PBANKA_0918000 (60S acidic ribosomal protein P0, putative), Plasmodium berghei

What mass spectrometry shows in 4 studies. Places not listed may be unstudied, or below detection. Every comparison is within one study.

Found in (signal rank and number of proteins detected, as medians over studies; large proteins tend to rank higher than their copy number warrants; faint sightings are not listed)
zygotes [no. 59 of 1200 (1 study)]
schizonts [no. 120 of 1800 (1 study)]
salivary gland (Anopheles gambiae with Plasmodium berghei) [no. 1000 of 3000 (1 study)]

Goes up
Plasmodium berghei infection vs uninfected — salivary glands of adult female Anopheles gambiae mosquitoes — quantified only in P. berghei infected (n=3)

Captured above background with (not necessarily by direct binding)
mCherry-PP1c pull-down vs wild-type control pull-down — anti-RFP pull-downs from Plasmodium berghei ANKA schizonts — 2.4× (n=5)